Caenorhabditis elegans CELE_ZK1058.5, tRNA N(3)-methylcytidine methyltransferase [Q23383]

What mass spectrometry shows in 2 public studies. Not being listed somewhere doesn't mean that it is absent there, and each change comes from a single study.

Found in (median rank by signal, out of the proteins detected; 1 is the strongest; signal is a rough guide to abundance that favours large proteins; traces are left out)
• young adult: no. 3500 of 5400 (1 study)

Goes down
• whole L1 larvae of Caenorhabditis elegans (wild type N2); UV-B (60 mJ/cm2, 6 h) vs mock treatment: 1.5x (n=5)
• whole L1 larvae of Caenorhabditis elegans lin-52(n771) mutants; UV-B (60 mJ/cm2, 6 h) vs mock treatment: 1.5x (n=5)